Small molecules identified in stool from people with Crohn's disease

Stool samples from a clinical cohort of people with Crohn's disease, collected over a period of follow-up, were extracted in aqueous methanol and analysed by untargeted liquid chromatography–tandem mass spectrometry. Compounds were named by matching fragment spectra to reference libraries. Stool contains host, dietary, drug and gut-microbial metabolites, and bile acids are of particular interest in inflammatory bowel disease because gut bacteria modify them.

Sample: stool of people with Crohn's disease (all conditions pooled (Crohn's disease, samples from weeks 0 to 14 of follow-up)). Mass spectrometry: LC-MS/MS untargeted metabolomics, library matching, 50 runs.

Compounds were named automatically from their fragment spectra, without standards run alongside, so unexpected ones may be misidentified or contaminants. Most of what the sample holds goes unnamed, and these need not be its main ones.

metabolite	runs seen in
Tyrosyl-proline	44/50
Glycyl-phenylalanine	40/50
Asp-Phe	39/50
Valylproline	39/50
Tyrosine	32/50
Asparaginyl-phenylalanine	31/50
Cholic acid	31/50
Glutamic acid	31/50
Pantothenic acid	27/50
Hypaphorine	25/50
Thr-Phe	25/50
Tetrahydroharman-3-carboxylic acid	21/50
Arginine	20/50
Glycocholic acid	20/50
N,N'-Diacetylcadaverine	18/50
Piperine	18/50
Serylphenylalanine	18/50
4'-O-Demethyl pantoprazole sulfide	17/50
pyroGlu-Pro	16/50
Histidine	15/50
Methionine	15/50
Jasmonic acid	14/50
Valylphenylalanine	13/50
Glycoursodeoxycholic acid	12/50
Met-Phe	12/50
N1-Acetylspermidine	12/50
Trihydroxycholestanoic acid	11/50
Cystine	10/50
Trp-Gly	10/50
Piperolein B	9/50
N,N'-Diacetylputrescine	8/50
Phenylacetylglutamine	8/50
12-Ketolithocholic acid	7/50
Citrulline	7/50
N-Acetylphenylalanine	7/50
Omeprazole sulfide 5-carboxylic acid	7/50
Dexpanthenol	6/50
Fructosyl-lysine	6/50
Met-Val	6/50
N-Acetylputrescine	6/50
Dicoumaroylspermidine	5/50
Diferuloylputrescine	5/50
gamma-Glutamylmethionine	5/50
Kynurenine	5/50
Val-Trp	5/50
CAR 2:0	4/50
Glu-Tyr	4/50
Gly-Tyr	4/50
Omeprazole 4-desmethylthioether	4/50
Phenylacetylaspartic acid	4/50
Thr-Pro	4/50
Trp-Phe	4/50
Feruloylputrescine	3/50
Glycyl-Valine	3/50
N-Acetylhistamine	3/50
Spermine	3/50
Tyr-C4:0	3/50
Ufiprazole	3/50

Short dipeptides, many containing phenylalanine, tyrosine or proline, are among the most often identified compounds, alongside cholic and glycocholic acids. Breakdown products of proton-pump inhibitors such as pantoprazole and omeprazole point to patient medication, and piperine reflects diet (black pepper). Acetylated polyamines such as N,N'-diacetylcadaverine and N1-acetylspermidine, which are typical of gut microbial and host amine metabolism, also appear. The runs pool samples taken at several time points during follow-up, so many come from the same people rather than from separate individuals.